## Drosophila melanogaster WW domain binding protein 2, isoform E (Wbp2)

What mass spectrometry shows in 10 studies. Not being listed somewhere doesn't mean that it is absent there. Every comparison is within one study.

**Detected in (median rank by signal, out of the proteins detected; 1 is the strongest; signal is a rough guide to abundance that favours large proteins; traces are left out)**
testis	rank 1600 of 5700 (1 study)
male accessory gland	rank 1100 of 1600 (1 study)
head	rank 2600 of 5800 (2 studies, 2300 to 3000)
S2R+ cells	rank 2500 of 4200 (1 study)
prepupa	rank 3500 of 6900 (1 study)

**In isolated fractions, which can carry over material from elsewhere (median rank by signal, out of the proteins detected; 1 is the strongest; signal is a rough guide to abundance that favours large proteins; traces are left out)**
L2-4 cells, cytoplasm	rank 620 of 3300 (1 study)
L2-4 cells, membranes	rank 720 of 3900 (1 study)
L2-4 cells, chromatin	rank 680 of 3400 (1 study)
L2-4 cells, soluble nuclear extract	rank 730 of 3800 (1 study)
L2-4 cells, final pellet	rank 960 of 3300 (1 study)

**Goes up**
fat body of third instar Drosophila melanogaster larvae | POLγ exonuclease-deficient mtDNA mutator vs tamas wild-type control | 1.6x (n=4)
indirect flight muscles of adult Drosophila melanogaster | salm knockdown vs wild type | 1.6x (n=2)
whole third instar Drosophila melanogaster larvae | POLγ exonuclease-deficient mtDNA mutator vs tamas wild-type control | 1.9x (n=4)

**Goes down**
Drosophila S2R+ cells | Fl(2)d knockdown vs lacZ control knockdown | 1.5x (n=4)

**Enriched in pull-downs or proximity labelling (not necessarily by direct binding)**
anti-GFP pull-downs from Drosophila S2 cells vs anti-GFP pull-downs from Drosophila S2 cells expressing GFP | detour:GFP pull-down vs GFP alone | quantified only in detour:GFP (n=3)